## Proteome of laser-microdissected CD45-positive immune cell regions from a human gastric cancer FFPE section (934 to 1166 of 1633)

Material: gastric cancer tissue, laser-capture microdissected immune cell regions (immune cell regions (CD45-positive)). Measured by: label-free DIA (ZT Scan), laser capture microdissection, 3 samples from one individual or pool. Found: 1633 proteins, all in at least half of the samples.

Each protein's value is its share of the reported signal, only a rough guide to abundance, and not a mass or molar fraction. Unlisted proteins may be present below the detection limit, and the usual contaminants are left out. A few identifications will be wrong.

26S proteasome non-ATPase regulatory subunit 13 (PSMD13): 76 ppm; Epiplakin (EPPK1): 76 ppm; Proteasome subunit alpha type-2 (PSMA2): 76 ppm; Rho GTPase-activating protein 17 (ARHGAP17): 75 ppm; Structural maintenance of chromosomes protein 1A (SMC1A): 75 ppm; Thioredoxin-like protein 1 (TXNL1): 75 ppm; ATP-dependent DNA helicase Q1 (RECQL): 75 ppm; MICOS complex subunit MIC19 (CHCHD3): 75 ppm; Thyroid hormone receptor-associated protein 3 (THRAP3): 75 ppm; Flotillin-1 (FLOT1): 75 ppm; Eukaryotic translation initiation factor 3 subunit L (EIF3L): 75 ppm; Transportin-2 (TNPO2): 75 ppm; Transgelin-3 (TAGLN3): 74 ppm; GTPase IMAP family member 1 (GIMAP1): 74 ppm; Tubulin-folding cofactor B (TBCB): 74 ppm; Eukaryotic translation elongation factor 1 epsilon-1 (EEF1E1): 74 ppm; Spermidine synthase (SRM): 74 ppm; Phosphatidylinositol-3-phosphatase SAC1 (SACM1L): 74 ppm; Bleomycin hydrolase (BLMH): 74 ppm; Rho GDP-dissociation inhibitor 1 (ARHGDIA): 74 ppm; Surfeit locus protein 4 (SURF4): 74 ppm; V-type proton ATPase subunit d 1 (ATP6V0D1): 73 ppm; AP-1 complex subunit mu-2 (AP1M2): 73 ppm; PITH domain-containing protein 1 (PITHD1): 73 ppm; Glucosidase 2 subunit beta (PRKCSH): 73 ppm; Heterogeneous nuclear ribonucleoprotein Q (SYNCRIP): 73 ppm; Splicing factor 1 (SF1): 73 ppm; 26S proteasome non-ATPase regulatory subunit 6 (PSMD6): 73 ppm.
Splicing factor 3B subunit 2 (SF3B2): 73 ppm; Laminin subunit beta-2 (LAMB2): 73 ppm; Protein mago nashi homolog 2 (MAGOHB): 73 ppm; Cytotoxic granule associated RNA binding protein TIA1 (TIA1/TIAL1): 72 ppm; Lymphocyte-specific protein 1 (LSP1): 72 ppm; Calpain small subunit 2 (CAPNS2): 72 ppm; Galactokinase (GALK1): 72 ppm; Eukaryotic translation initiation factor 2 subunit 1 (EIF2S1): 72 ppm; Chaperone Ric-8A (RIC8A): 72 ppm; Matrin-3 (MATR3): 72 ppm; Versican core protein (VCAN): 72 ppm; Hematopoietic lineage cell-specific protein (HCLS1): 72 ppm; Trifunctional purine biosynthetic protein adenosine-3 (GART): 72 ppm; ADP-sugar pyrophosphatase (NUDT5): 71 ppm; Ras-related protein Rab-27B (RAB27B/RAB27A): 71 ppm; ATP synthase F(0) complex subunit e, mitochondrial (ATP5ME): 71 ppm; Procollagen galactosyltransferase 1 (COLGALT1): 71 ppm; Tubulin-specific chaperone A (TBCA): 71 ppm; B-cell receptor-associated protein 31 (BCAP31): 71 ppm; Eukaryotic translation initiation factor 3 subunit F (EIF3F): 71 ppm; Zyxin (ZYX): 71 ppm; Probable ATP-dependent RNA helicase DDX46 (DDX46): 71 ppm; 14-3-3 protein eta (YWHAH): 71 ppm; Barrier-to-autointegration factor (BANF1): 70 ppm; Small ribosomal subunit protein eS28 (RPS28): 70 ppm; 26S proteasome regulatory subunit 7 (PSMC2): 70 ppm; Plasma protease C1 inhibitor (SERPING1): 70 ppm; Glutaredoxin-1 (GLRX): 70 ppm.
Alpha-adducin (ADD1): 70 ppm; Aspartyl aminopeptidase (DNPEP): 70 ppm; Endophilin-B2 (SH3GLB2): 70 ppm; AP-2 complex subunit alpha-2 (AP2A2): 70 ppm; Secernin-1 (SCRN1): 70 ppm; Matrix metalloproteinase-23 (MMP23B): 70 ppm; Alpha-aminoadipic semialdehyde dehydrogenase (ALDH7A1): 69 ppm; Copine-3 (CPNE3): 69 ppm; AP-1 complex subunit beta-1 (AP1B1): 69 ppm; Immunoglobulin superfamily containing leucine-rich repeat protein (ISLR): 69 ppm; Interleukin-17 receptor E-like protein (IL17REL): 69 ppm; Dynamin-1-like protein (DNM1L): 69 ppm; Eukaryotic translation initiation factor 5 (EIF5): 69 ppm; G-protein-signaling modulator 3 (GPSM3): 68 ppm; Myristoylated alanine-rich C-kinase substrate (MARCKS): 68 ppm; Antigen peptide transporter 1 (TAP1): 68 ppm; Sorbitol dehydrogenase (SORD): 68 ppm; Serine protease HTRA3 (HTRA3): 68 ppm; Keratin, type I cytoskeletal 18 (KRT18): 68 ppm; Cytoplasmic aconitate hydratase (ACO1): 68 ppm; Dihydrolipoyl dehydrogenase, mitochondrial (DLD): 68 ppm; Alpha-2-HS-glycoprotein (AHSG): 68 ppm; Glutamine--tRNA ligase (QARS1): 68 ppm; Clathrin light chain A (CLTA): 68 ppm; Ubiquitin carboxyl-terminal hydrolase 5 (USP5): 68 ppm; Muscleblind-like protein 1 (MBNL1): 67 ppm; Protein BRICK1 (BRK1): 67 ppm; ADP-ribosylation factor-like protein 1 (ARL1): 67 ppm.
Serine/arginine-rich splicing factor 11 (SRSF11): 67 ppm; Thioredoxin domain-containing protein 17 (TXNDC17): 67 ppm; BTB/POZ domain-containing protein KCTD12 (KCTD12): 67 ppm; Eukaryotic translation initiation factor 3 subunit D (EIF3D): 67 ppm; Cullin-4A (CUL4A/CUL4B): 67 ppm; V-type proton ATPase subunit E 1 (ATP6V1E1): 67 ppm; SWI/SNF-related matrix-associated actin-dependent regulator of chromatin subfamily A member 5 (SMARCA5): 66 ppm; Sodium/potassium-transporting ATPase subunit alpha-1 (ATP1A1): 66 ppm; Small ribosomal subunit protein eS4, Y isoform 1 (RPS4Y1): 66 ppm; Translocon-associated protein subunit delta (SSR4): 66 ppm; AP-1 complex subunit gamma-1 (AP1G1): 66 ppm; Large ribosomal subunit protein uL6 (RPL9): 66 ppm; ATP synthase peripheral stalk subunit d, mitochondrial (ATP5PD): 66 ppm; Beta-catenin-like protein 1 (CTNNBL1): 66 ppm; Splicing factor U2AF 35 kDa subunit (U2AF1/U2AF1L4): 66 ppm; Coatomer subunit epsilon (COPE): 65 ppm; ATP-dependent 6-phosphofructokinase, platelet type (PFKP): 65 ppm; Glycogen phosphorylase, brain form (PYGB): 65 ppm; Transcription elongation regulator 1 (TCERG1): 65 ppm; Nidogen-2 (NID2): 65 ppm; Collagen alpha-2(VIII) chain (COL8A2): 65 ppm; Cytochrome b-c1 complex subunit 8 (UQCRQ): 65 ppm; Endoplasmic reticulum aminopeptidase 1 (ERAP1): 65 ppm; Protein S100-A14 (S100A14): 65 ppm; General transcription factor II-I (GTF2I): 64 ppm; Ras-related protein Rap-2b (RAP2B): 64 ppm; Plakophilin-1 (PKP1): 64 ppm; Stathmin (STMN1): 64 ppm.
Alanine--tRNA ligase, cytoplasmic (AARS1): 64 ppm; NADH-cytochrome b5 reductase 1 (CYB5R1): 64 ppm; Ras-related protein R-Ras (RRAS): 64 ppm; TAR DNA-binding protein 43 (TARDBP): 64 ppm; Hydroxysteroid dehydrogenase-like protein 2 (HSDL2): 64 ppm; Transforming growth factor beta-1-induced transcript 1 protein (TGFB1I1): 64 ppm; IST1 homolog (IST1): 63 ppm; DnaJ homolog subfamily C member 8 (DNAJC8): 63 ppm; Gamma-adducin (ADD3): 63 ppm; Serine/threonine-protein phosphatase PP1-alpha catalytic subunit (PPP1CA): 63 ppm; Laminin subunit beta-1 (LAMB1): 63 ppm; Eukaryotic translation initiation factor 4 gamma 1 (EIF4G1): 63 ppm; Immunoglobulin heavy constant gamma 4 (IGHG4): 63 ppm; NADH dehydrogenase [ubiquinone] iron-sulfur protein 3, mitochondrial (NDUFS3): 63 ppm; Acyl-coenzyme A thioesterase 9, mitochondrial (ACOT9): 63 ppm; Astrocytic phosphoprotein PEA-15 (PEA15): 63 ppm; Phosphatidylinositol-binding clathrin assembly protein (PICALM): 63 ppm; S-adenosylhomocysteine hydrolase-like protein 1 (AHCYL1/AHCYL2): 63 ppm; Guanine nucleotide-binding protein subunit alpha-13 (GNA13): 62 ppm; ATP synthase peripheral stalk subunit b, mitochondrial (ATP5PB): 62 ppm; Rho GTPase-activating protein 4 (ARHGAP4): 62 ppm; Calcium/calmodulin-dependent protein kinase type II subunit delta (CAMK2D): 62 ppm; Hippocalcin-like protein 1 (HPCAL1/NCALD/HPCA): 62 ppm; Asparagine--tRNA ligase, cytoplasmic (NARS1): 62 ppm; All-trans-retinol dehydrogenase [NAD(+)] ADH1B (ADH1B): 62 ppm; Signal recognition particle subunit SRP68 (SRP68): 62 ppm; 26S proteasome non-ATPase regulatory subunit 12 (PSMD12): 62 ppm; Paraspeckle component 1 (PSPC1): 62 ppm.
Cleavage and polyadenylation specificity factor subunit 1 (CPSF1): 62 ppm; Sideroflexin-3 (SFXN3): 62 ppm; Adapter SH3BGRL (SH3BGRL): 61 ppm; Glutathione synthetase (GSS): 61 ppm; ATPase family AAA domain-containing protein 3A (ATAD3A): 61 ppm; Fumarate hydratase, mitochondrial (FH): 61 ppm; Synaptosomal-associated protein 23 (SNAP23): 61 ppm; Serine/threonine-protein phosphatase 2B catalytic subunit beta isoform (PPP3CB): 61 ppm; Treacle protein (TCOF1): 61 ppm; Proteasome subunit beta type-6 (PSMB6): 61 ppm; Matrix-remodeling-associated protein 5 (MXRA5): 61 ppm; Cold-inducible RNA-binding protein (CIRBP): 61 ppm; DNA replication licensing factor MCM4 (MCM4): 61 ppm; Decorin (DCN): 61 ppm; von Willebrand factor A domain-containing protein 5A (VWA5A): 61 ppm; Serine/arginine-rich splicing factor 1 (SRSF1): 61 ppm; DnaJ homolog subfamily B member 1 (DNAJB1): 60 ppm; Phosphatidylinositol 5-phosphate 4-kinase type-2 alpha (PIP4K2A): 60 ppm; 26S proteasome non-ATPase regulatory subunit 1 (PSMD1): 60 ppm; Serine/threonine-protein kinase Nek9 (NEK9): 60 ppm; Transthyretin (TTR): 60 ppm; Dynamin-like GTPase OPA1, mitochondrial (OPA1): 59 ppm; Protein LYRIC (MTDH): 59 ppm; DNA dC->dU-editing enzyme APOBEC-3F (APOBEC3F): 59 ppm; NADPH oxidase 2 (CYBB): 59 ppm; Rho GTPase-activating protein 25 (ARHGAP25): 59 ppm; Peroxiredoxin-4 (PRDX4): 59 ppm; Glycerol-3-phosphate dehydrogenase, mitochondrial (GPD2): 59 ppm.
Cellular retinoic acid-binding protein 2 (CRABP2): 59 ppm; Eukaryotic translation initiation factor 2 subunit 3 (EIF2S3): 59 ppm; Dolichyl-diphosphooligosaccharide--protein glycosyltransferase subunit STT3B (STT3B): 59 ppm; Polyunsaturated fatty acid 5-lipoxygenase (ALOX5): 59 ppm; Lactadherin (MFGE8): 59 ppm; Aldehyde dehydrogenase 1A1 (ALDH1A1): 58 ppm; AP-2 complex subunit alpha-1 (AP2A1): 58 ppm; Stomatin-like protein 2, mitochondrial (STOML2): 58 ppm; 14-3-3 protein theta (YWHAQ): 58 ppm; Dedicator of cytokinesis protein 8 (DOCK8): 58 ppm; Procollagen C-endopeptidase enhancer 1 (PCOLCE): 58 ppm; Haloacid dehalogenase-like hydrolase domain-containing protein 3 (HDHD3): 58 ppm; Protein THEM6 (THEM6): 58 ppm; Complement component 1 Q subcomponent-binding protein, mitochondrial (C1QBP): 58 ppm; Argininosuccinate synthase (ASS1): 58 ppm; Tricarboxylate transport protein, mitochondrial (SLC25A1): 58 ppm; Ganglioside GM2 activator (GM2A): 58 ppm; Periostin (POSTN): 58 ppm; CUGBP Elav-like family member 2 (CELF2): 58 ppm; NADH dehydrogenase [ubiquinone] 1 beta subcomplex subunit 10 (NDUFB10): 57 ppm; Rab GDP dissociation inhibitor alpha (GDI1): 57 ppm; Septin-11 (SEPTIN11): 57 ppm; Protein CutA (CUTA): 57 ppm; Small nuclear ribonucleoprotein F (SNRPF): 57 ppm; Inositol monophosphatase 1 (IMPA1): 57 ppm; Signal peptidase complex catalytic subunit SEC11C (SEC11C): 57 ppm; Methanethiol oxidase (SELENBP1): 57 ppm; Unconventional myosin-Id (MYO1D): 57 ppm.
NADH dehydrogenase [ubiquinone] 1 alpha subcomplex subunit 9, mitochondrial (NDUFA9): 57 ppm; Nidogen-1 (NID1): 57 ppm; Large ribosomal subunit protein eL42 (RPL36A): 57 ppm; Double-stranded RNA-specific adenosine deaminase (ADAR): 57 ppm; Ras-related protein Rab-6A (RAB6A): 57 ppm; Acyl-CoA-binding protein (DBI): 57 ppm; Acyl-protein thioesterase 1 (LYPLA1): 56 ppm; Aldehyde dehydrogenase, mitochondrial (ALDH2): 56 ppm; Antithrombin-III (SERPINC1): 56 ppm; PDZ and LIM domain protein 4 (PDLIM4): 56 ppm; Cathepsin Z (CTSZ): 56 ppm; Ubiquitin carboxyl-terminal hydrolase 14 (USP14): 56 ppm; Fatty acid synthase (FASN): 56 ppm; Lon protease homolog, mitochondrial (LONP1): 56 ppm; Omega-amidase NIT2 (NIT2): 56 ppm; Saccharopine dehydrogenase-like oxidoreductase (SCCPDH): 56 ppm; Small COPII coat GTPase SAR1A (SAR1A): 56 ppm; PDZ and LIM domain protein 7 (PDLIM7): 56 ppm; Tenascin-X (TNXB): 56 ppm; Coronin-7 (CORO7): 55 ppm; Methyl-CpG-binding protein 2 (MECP2): 55 ppm; Cytoskeleton-associated protein 4 (CKAP4): 55 ppm; Phosphoribosylformylglycinamidine synthase (PFAS): 55 ppm; SH3 domain-binding protein 1 (SH3BP1): 55 ppm; Serine/threonine-protein phosphatase PP1-beta catalytic subunit (PPP1CB): 55 ppm; Large ribosomal subunit protein uL3 (RPL3): 55 ppm; Acylamino-acid-releasing enzyme (APEH): 55 ppm; Toll-interacting protein (TOLLIP): 55 ppm.
Protein transport protein Sec24C (SEC24C): 55 ppm; 26S proteasome non-ATPase regulatory subunit 3 (PSMD3): 55 ppm; Tumor necrosis factor alpha-induced protein 8 (TNFAIP8): 55 ppm; Stalled ribosome sensor GCN1 (GCN1): 54 ppm; Transcriptional activator protein Pur-alpha (PURA): 54 ppm; Signal transducer and activator of transcription 3 (STAT3): 54 ppm; Serpin A12 (SERPINA12): 54 ppm; Extracellular matrix protein 1 (ECM1): 54 ppm; Glutathione hydrolase 5 proenzyme (GGT5): 54 ppm.